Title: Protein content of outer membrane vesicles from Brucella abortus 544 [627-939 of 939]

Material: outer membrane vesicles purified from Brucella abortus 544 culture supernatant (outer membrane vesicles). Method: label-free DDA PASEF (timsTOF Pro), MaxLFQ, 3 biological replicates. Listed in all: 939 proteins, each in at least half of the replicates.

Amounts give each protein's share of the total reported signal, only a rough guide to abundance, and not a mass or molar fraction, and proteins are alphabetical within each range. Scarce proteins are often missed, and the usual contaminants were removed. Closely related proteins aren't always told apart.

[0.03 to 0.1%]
gene name,protein
accD,Acetyl-coenzyme A carboxylase carboxyl transferase subunit beta
acsA,Acetyl-coenzyme A synthetase
arcB,Ornithine carbamoyltransferase
aspS,Aspartate--tRNA(Asp/Asn) ligase
BAB1_0076,DUF1232 domain-containing protein
BAB1_0099,Response regulator receiver
BAB1_0473,Colicin V production protein
BAB1_0580,Prokaryotic transcription elongation factor GreA/GreB
BAB1_0695,Hydrolase
BAB1_0872,Beta-ketoacyl synthase:ATP/GTP-binding site motif A (P-loop)
BAB1_0991,DUF1508 domain-containing protein
BAB1_1138,"CbxX/CfqX superfamily:Chaperonin clpA/B:Response regulator receiver:Sigma-54 factor interaction domain:Helix-turn-helix, Fis"
BAB1_1160,Protein-export membrane protein SecG
BAB1_1229,Probable periplasmic serine endoprotease DegP-like
BAB1_1429,D-lactate dehydrogenase (cytochrome)
BAB1_1723,Inositol-1-monophosphatase
BAB1_1985,TIGR02302 family protein
BAB1_2023,Cobaltochelatase subunit CobS
BAB1_2160,Methionine adenosyltransferase
BAB2_0074,Band 7 protein:Stomatin
BAB2_0077,Homospermidine synthase
BAB2_0344,"ATP-dependent protease La, LON"
BAB2_0352,"Neutral zinc metallopeptidases, zinc-binding region"
BAB2_0445,"Peptidase family S24:Peptidase S24, C-terminal"
BAB2_0483,Periplasmic binding protein
BAB2_0679,YbaK/prolyl-tRNA synthetase associated region
BAB2_0780,"Bacterial regulatory protein, ArsR family"
betB,Betaine aldehyde dehydrogenase
csaA,T-RNA-binding region
dadA,D-amino acid dehydrogenase
fabZ,3-hydroxyacyl-[acyl-carrier-protein] dehydratase FabZ
fdxA,Ferredoxin
glmM,Phosphoglucosamine mutase
glyS,Glycine--tRNA ligase beta subunit
hflC,Protein HflC
hppA,K(+)-insensitive pyrophosphate-energized proton pump
infB,Translation initiation factor IF-2
leuB,3-isopropylmalate dehydrogenase
nanM,N-acetylneuraminate epimerase
nuoC,NADH-quinone oxidoreductase subunit C
pntA,NAD(P) transhydrogenase subunit alpha part 1
purB,Adenylosuccinate lyase
purC,Phosphoribosylaminoimidazole-succinocarboxamide synthase
rpoD,RNA polymerase sigma factor RpoD
rpsC,Small ribosomal subunit protein uS3
rsfS,Ribosomal silencing factor RsfS
thiB,Thiamine-binding periplasmic protein
tolQ,Tol-Pal system protein TolQ
topA,DNA topoisomerase 1
tyrS,Tyrosine--tRNA ligase

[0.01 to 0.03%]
gene,description
accC,Biotin carboxylase
acpP,Acyl carrier protein
argB,Acetylglutamate kinase
argC,N-acetyl-gamma-glutamyl-phosphate reductase
argD,Acetylornithine aminotransferase
aroA,3-phosphoshikimate 1-carboxyvinyltransferase
asd,Aspartate-semialdehyde dehydrogenase
BAB1_0016,Enoyl-CoA hydratase/isomerase
BAB1_0018,"Biotin/lipoyl attachment:Biotin-requiring enzyme, attachment site:Carbamoyl-phosphate synthase L chain, ATP-binding:Carbamoyl"
BAB1_0019,Carboxyl transferase family
BAB1_0028,"Transglycosylase, putative"
BAB1_0032,Hit1 protein
BAB1_0054,Iron-sulfur cluster carrier protein
BAB1_0107,ATP/GTP-binding site motif A (P-loop):ABC transporter:AAA ATPase
BAB1_0128,S-(hydroxymethyl)glutathione dehydrogenase
BAB1_0140,UspA domain-containing protein
BAB1_0168,"Ribokinase:Carbohydrate kinase, PfkB"
BAB1_0175,dITP/XTP pyrophosphatase
BAB1_0211,Aldehyde dehydrogenase
BAB1_0224,ATP/GTP-binding site motif A (P-loop):ABC transporter:AAA ATPase
BAB1_0244,"Oxidoreductase, N-terminal"
BAB1_0327,ADP/GDP-polyphosphate phosphotransferase
BAB1_0329,"Pollen allergen Poa pIX/Phl pVI, C-terminal"
BAB1_0345,Flagellar transcriptional regulator FtcR
BAB1_0350,Chitooligosaccharide deacetylase
BAB1_0353,Uncharacterized protein
BAB1_0364,ATP/GTP-binding site motif A (P-loop):Saccharopine dehydrogenase
BAB1_0400,Conserved domain protein
BAB1_0410,ATP synthase protein I
BAB1_0434,Threonylcarbamoyl-AMP synthase
BAB1_0436,Plasmid stabilization system
BAB1_0449,ATP/GTP-binding site motif A (P-loop):Cold-shock DNA-binding domain
BAB1_0510,Threonine synthase
BAB1_0526,Chitooligosaccharide deacetylase
BAB1_0542,ATP/GTP-binding site motif A (P-loop):ABC transporter:AAA ATPase
BAB1_0588,ATP/GTP-binding site motif A (P-loop)
BAB1_0627,Secreted protein
BAB1_0631,TPR repeat
BAB1_0634,Cytochrome c-type biogenesis protein
BAB1_0645,Electron transfer flavoprotein-ubiquinone oxidoreductase
BAB1_0657,histidinol-phosphate transaminase
BAB1_0663,Conserved domain protein
BAB1_0669,NYN domain-containing protein
BAB1_0680,Signal peptidase I
BAB1_0723,"Aminoacyl-tRNA synthetase, class I:Glutathione S-transferase, N-terminal"
BAB1_0781,3-hydroxyisobutyryl-CoA hydrolase
BAB1_0813,O-succinylhomoserine sulfhydrylase
BAB1_0873,3-oxoacyl-[acyl-carrier-protein] synthase 1
BAB1_0887,"Bacterial regulatory proteins, AsnC family"
BAB1_0932,Penicillin-binding protein 1A
BAB1_0946,"Esterase/lipase/thioesterase, active site"
BAB1_0956,FeS cluster biogenesis domain-containing protein
BAB1_1000,"Glycosyl transferase, group 1"
BAB1_1030,Glutathione reductase
BAB1_1036,Malic oxidoreductase:Phosphate acetyl/butaryl transferase
BAB1_1045,Cytochrome c heme-binding site:Ferredoxin:Adrenodoxin
BAB1_1077,Acetyl-CoA hydrolase/transferase
BAB1_1089,Nucleoside triphosphate pyrophosphohydrolase
BAB1_1109,glutaryl-CoA dehydrogenase (ETF)
BAB1_1112,Acriflavin resistance protein
BAB1_1159,ErfK/YbiS/YcfS/YnhG
BAB1_1193,"D-alanyl-D-alanine carboxypeptidase 1, S11 family"
BAB1_1214,"Membrane protein, putative"
BAB1_1219,DJ-1/PfpI domain-containing protein
BAB1_1282,"Alpha/beta hydrolase fold:Esterase/lipase/thioesterase, active site:Prolyl aminopeptidase S33:Alpha/beta hydrolase"
BAB1_1313,Leu/Ile/Val-binding protein family
BAB1_1327,Dynamin:ATP/GTP-binding site motif A (P-loop):Cobalamin synthesis protein/P47K
BAB1_1342,Mechanosensitive (MS) ion channel:Mechanosensitive (MS) ion channel subdomain
BAB1_1386,Cobalamin biosynthesis CbiM protein
BAB1_1400,"Bacterial regulatory protein TetR, HTH motif"
BAB1_1484,Nicotinamidase
BAB1_1513,"Glutathione S-transferase, N-terminal:Glutathione S-transferase, C-terminal"
BAB1_1539,histidine kinase
BAB1_1573,Chaperonin clpA/B:AAA ATPase
BAB1_1591,DUF2333 family protein
BAB1_1615,Flagellar export protein FliJ
BAB1_1634,Short-chain dehydrogenase/reductase SDR:Glucose/ribitol dehydrogenase
BAB1_1647,Short-chain dehydrogenase/reductase SDR:Glucose/ribitol dehydrogenase
BAB1_1696,GCN5-related N-acetyltransferase
BAB1_1697,D-3-phosphoglycerate dehydrogenase
BAB1_1711,Biopolymer transport protein ExbD/TolR
BAB1_1720,Sel1-like repeat
BAB1_1725,Uncharacterized protein
BAB1_1748,Phenylacetic acid degradation-related protein:Thioesterase superfamily
BAB1_1751,DUF1192 domain-containing protein
BAB1_1760,TPR repeat
BAB1_1803,"Bacterial regulatory protein, GntR family"
BAB1_1846,Peptidase M23/M37
BAB1_1867,ErfK/YbiS/YcfS/YnhG
BAB1_1899,Glyoxalase/Bleomycin resistance protein/dioxygenase domain
BAB1_1974,"6-carboxy-5,6,7,8-tetrahydropterin synthase"
BAB1_1989,prephenate dehydrogenase
BAB1_2006,"Response regulator receiver:Transcriptional regulatory protein, C terminal"
BAB1_2025,"Heat shock protein DnaJ, N-terminal:Heat shock protein DnaJ"
BAB1_2035,UPF0033 domain-containing protein
BAB1_2041,ATP/GTP-binding site motif A (P-loop)
BAB1_2074,FxsA cytoplasmic membrane protein
BAB1_2134,Senescence marker protein-30 (SMP-30)
BAB1_2177,Bacterial SH3-like region
BAB2_0010,DUF922 domain-containing protein
BAB2_0078,Probable branched-chain-amino-acid aminotransferase
BAB2_0083,2-dehydro-3-deoxy-phosphogluconate aldolase
BAB2_0099,Lipopolysaccharide biosynthesis
BAB2_0138,"SyrB family protein, putative"
BAB2_0224,DUF2271 domain-containing protein
BAB2_0244,"Esterase/lipase/thioesterase, active site"
BAB2_0246,ATP/GTP-binding site motif A (P-loop):Cobalamin synthesis protein/P47K
BAB2_0252,gamma-glutamyl-gamma-aminobutyrate hydrolase
BAB2_0266,MaoC-like dehydratase
BAB2_0295,2-keto-3-deoxy-galactonokinase
BAB2_0301,Probable branched-chain-amino-acid aminotransferase
BAB2_0319,Heat shock protein DnaJ:Secretion protein HlyD
BAB2_0338,ATP/GTP-binding site motif A (P-loop):Ornithine cyclodeaminase/mu-crystallin
BAB2_0432,Putative nickel-responsive regulator
BAB2_0450,Uncharacterized protein
BAB2_0461,Cell division protein FtsZ:Short-chain dehydrogenase/reductase SDR:Glucose/ribitol dehydrogenase
BAB2_0476,Glutamate--cysteine ligase
BAB2_0502,ATP/GTP-binding site motif A (P-loop):Substrate-binding region of ABC-type glycine betaine transport system
BAB2_0518,Bifunctional protein PutA
BAB2_0572,Probable branched-chain-amino-acid aminotransferase
BAB2_0642,"Acyl-CoA dehydrogenase:Acyl-CoA dehydrogenase, C-terminal:Acyl-CoA dehydrogenase, central domain"
BAB2_0652,Blue-light-activated histidine kinase
BAB2_0677,ABM domain-containing protein
BAB2_0697,Uncharacterized protein
BAB2_0703,Nickel import system ATP-binding protein NikD
BAB2_0742,Uncharacterized protein
BAB2_0757,"Bacterial regulatory protein, MarR family"
BAB2_0766,"Bacterial regulatory protein, MarR family"
BAB2_0767,Twin-arginine translocation pathway signal
BAB2_0869,Secretion protein HlyD
BAB2_0919,"ABC transporter, periplasmic binding protein, putative KO: K02051 sulfonate/nitrate transport system substrate-binding"
BAB2_0943,Copper-containing nitrite reductase
BAB2_0961,Dihydrodipicolinate synthetase
BAB2_0990,AMP nucleosidase
BAB2_1002,NADH-ubiquinone oxidoreductase 39 kd subunit
BAB2_1027,Uracil phosphoribosyltransferase
BAB2_1062,Spermidine/putrescine-binding periplasmic protein
BAB2_1108,Putative integral membrane protein
bpt,Aspartate/glutamate leucyltransferase
cfa,SAM (And some other nucleotide) binding motif:Generic methyltransferase:Cyclopropane-fatty-acyl-phospholipid synthase
chpT,Protein phosphotransferase ChpT
clpX,ATP-dependent Clp protease ATP-binding subunit ClpX
cydB,"Beta and gamma crystallin:Cytochrome bd ubiquinol oxidase, subunit II"
dapB,4-hydroxy-tetrahydrodipicolinate reductase
dapE,Succinyl-diaminopimelate desuccinylase
dcp,"Peptidase M3:Neutral zinc metallopeptidases, zinc-binding region"
dnaJ,Chaperone protein DnaJ
dnaN,Beta sliding clamp
eryB,D-erythritol 1-phosphate dehydrogenase
eryH,L-erythrulose-1-phosphate isomerase
fabD,Malonyl CoA-acyl carrier protein transacylase
fabI-1,Enoyl-[acyl-carrier-protein] reductase
folA,Dihydrofolate reductase
ftsZ,Cell division protein FtsZ
galU,UTP--glucose-1-phosphate uridylyltransferase
gatA,Glutamyl-tRNA(Gln) amidotransferase subunit A
gcvH,Glycine cleavage system H protein
gcvP,Glycine dehydrogenase (decarboxylating)
gcvT,aminomethyltransferase
glk,Glucokinase
gltB,Glutamate synthase
gltX2,Glutamate--tRNA ligase 2
gshb,Glutathione synthetase
gyrB,DNA gyrase subunit B
hemB,Delta-aminolevulinic acid dehydratase
hemC,Porphobilinogen deaminase
hisA,1-(5-phosphoribosyl)-5-[(5-phosphoribosylamino)methylideneamino] imidazole-4-carboxamide isomerase
hisC,Histidinol-phosphate aminotransferase
hsdR,Type I restriction enzyme endonuclease subunit
hsdS,"Type I restriction-modification system, S subunit"
hslU,ATP-dependent protease ATPase subunit HslU
hslV,ATP-dependent protease subunit HslV
hutI,Imidazolonepropionase
ilvC,Ketol-acid reductoisomerase (NADP(+))
ispDF,Bifunctional enzyme IspD/IspF
kdsB,3-deoxy-manno-octulosonate cytidylyltransferase
leuC,3-isopropylmalate dehydratase large subunit
lexA,LexA repressor
ligA,DNA ligase
lldD,FMN-dependent alpha-hydroxy acid dehydrogenase:FMN/related compound-binding core
map,Methionine aminopeptidase
minE,Cell division topological specificity factor
mltG,Endolytic murein transglycosylase
mmsA,methylmalonate-semialdehyde dehydrogenase (CoA acylating)
moaC,Cyclic pyranopterin monophosphate synthase
msrP,Protein-methionine-sulfoxide reductase catalytic subunit MsrP
murA,UDP-N-acetylglucosamine 1-carboxyvinyltransferase
murC,UDP-N-acetylmuramate--L-alanine ligase
murD,UDP-N-acetylmuramoylalanine--D-glutamate ligase
murE,"UDP-N-acetylmuramoyl-L-alanyl-D-glutamate--2,6-diaminopimelate ligase"
nosZ,Nitrous-oxide reductase
nuoD,NADH-quinone oxidoreductase subunit D
nuoJ,NADH-quinone oxidoreductase subunit J
nuoK,NADH-quinone oxidoreductase subunit K
omp2a,Porin Omp2a
parC,DNA topoisomerase 4 subunit A
pdxJ,Pyridoxine 5'-phosphate synthase
pepF,"Peptidase M3:Neutral zinc metallopeptidases, zinc-binding region"
pepN,Aminopeptidase N
petB,Cytochrome b
pgl,6-phosphogluconolactonase
pheA,prephenate dehydratase
phoU,Phosphate-specific transport system accessory protein PhoU
pip,Proline iminopeptidase
plsX,Phosphate acyltransferase
ppdK,"Pyruvate, phosphate dikinase"
prfB,Peptide chain release factor 2
proA,Gamma-glutamyl phosphate reductase
proS,Proline--tRNA ligase
psd,Phosphatidylserine decarboxylase proenzyme
pstB,Phosphate import ATP-binding protein PstB
purE,N5-carboxyaminoimidazole ribonucleotide mutase
pyc,Pyruvate carboxylase
pyk,Pyruvate kinase
pyrC-1,Dihydroorotase:Dihydroorotase multifunctional complex type:Amidohydrolase
pyrG,CTP synthase
rbsA-3,ATP/GTP-binding site motif A (P-loop):ABC transporter:AAA ATPase:Phosphoribulokinase
rbsK,Ribokinase
recR,Recombination protein RecR
ribB,"3,4-dihydroxy-2-butanone 4-phosphate synthase"
ribH1,"6,7-dimethyl-8-ribityllumazine synthase 1"
rlmN,Dual-specificity RNA methyltransferase RlmN
rnd,Ribonuclease D
rne,Ribonuclease E
rocF,Arginase
rplA,Large ribosomal subunit protein uL1
rplM,Large ribosomal subunit protein uL13
rplQ,Large ribosomal subunit protein bL17
rplV,Large ribosomal subunit protein uL22
rpoH,RNA polymerase sigma factor RpoH
rsh,GTP pyrophosphokinase rsh
rsmH,Ribosomal RNA small subunit methyltransferase H
secA,Protein translocase subunit SecA
secF,Multifunctional fusion protein
serC,phosphoserine transaminase
serS,Serine--tRNA ligase
thrS,Threonine--tRNA ligase
trmJ,tRNA (cytidine/uridine-2'-O-)-methyltransferase TrmJ
trpB,Tryptophan synthase beta chain
ureB2,Urease subunit beta 2
ureE1,Urease accessory protein UreE 1
wbkC,GDP-perosamine N-formyltransferase
xylG,Xylose import ATP-binding protein XylG
ybeY,Endoribonuclease YbeY
ychF,Ribosome-binding ATPase YchF

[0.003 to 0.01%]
gene,name
apaG,Protein ApaG
BAB1_0088,DUF1223 domain-containing protein
BAB1_0242,Mandelate racemase/muconate lactonizing enzyme
BAB1_0284,UPF0262 protein BAB1_0284
BAB1_0509,"Insulinase-like peptidase, family M16:Peptidase M16 inactive"
BAB1_1392,Pyridoxamine 5'-phosphate oxidase family protein
BAB2_0044,Histidinol-phosphatase
BAB2_0051,L-threonine aldolase
BAB2_0376,Bacterial inner-membrane translocator:Sodium:dicarboxylate symporter
BAB2_0560,HTH marR-type domain-containing protein
gloB,Hydroxyacylglutathione hydrolase
hemF,Oxygen-dependent coproporphyrinogen-III oxidase
hemH,Ferrochelatase
hisH,Imidazole glycerol phosphate synthase subunit HisH
metG,Methionine--tRNA ligase
pdxA,4-hydroxythreonine-4-phosphate dehydrogenase
serA-2,D-3-phosphoglycerate dehydrogenase
tatB,Sec-independent protein translocase protein TatB